PSG3, Pregnancy-specific beta-1-glycoprotein 3 in Homo sapiens

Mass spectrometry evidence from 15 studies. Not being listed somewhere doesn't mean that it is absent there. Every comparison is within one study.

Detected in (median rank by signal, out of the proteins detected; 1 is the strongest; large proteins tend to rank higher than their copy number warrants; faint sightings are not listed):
placenta  rank 300 of 2100 (2 studies, 290 to 310)
chorionic villi  rank 320 of 1100 (2 studies, 180 to 450)
placental villi (Homo sapiens with Zika virus)  rank 580 of 3200 (1 study)
placental villi  rank 600 of 3200 (1 study)
chorionic villus  rank 300 of 680 (1 study)
amniotic fluid  rank 500 of 1700 (2 studies, 470 to 540)
HFFF2 cells (Homo sapiens with Human betaherpesvirus 5)  rank 4000 of 6800 (1 study)
HaCaT cells (Homo sapiens with Human alphaherpesvirus 1)  rank 4100 of 6600 (1 study)
HFFF2 cells  rank 4700 of 6700 (1 study)

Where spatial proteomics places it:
nucleus (UniProt gives secreted)  NCI-H1568 cells, NCI-H1975 cells

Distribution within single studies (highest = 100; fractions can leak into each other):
endometrium cancer cell lines 100, soft tissue cancer cell lines 88, biliary tract cancer cell lines 85, bone cancer cell lines 83, down to central nervous system cancer cell lines 42
NCI-H1975 cells culture medium 100, NCI-H1437 cells culture medium 32

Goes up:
blood plasma of women with a live birth after infertility | third trimester vs first trimester, unassisted conception | 2.6× (n=4)
bioprinted 3D vascularized placenta barrier tissue models made from primary human trophoblasts and stroma cells | late-stage vs early-stage model | quantified only in Late primary (n=3)